# CELE_K04G2.9, MARVEL domain-containing protein in Caenorhabditis elegans

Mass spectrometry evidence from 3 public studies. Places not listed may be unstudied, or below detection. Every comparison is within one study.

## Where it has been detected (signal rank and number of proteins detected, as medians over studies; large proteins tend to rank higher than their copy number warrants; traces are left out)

* whole body; rank 3300 of 4900 (2 studies, 3200 to 3500)

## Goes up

* adult day 12 vs adult day 2, both control RNAi [whole adult Caenorhabditis elegans worms fed E. coli HT115]: 1.5x (n=5)
* 200 µg/mL silica nanoparticles vs water mock control [whole 4-day-old adult Caenorhabditis elegans EG1285 unc-47p::GFP GABAergic reporter worms]: 1.7x (n=6)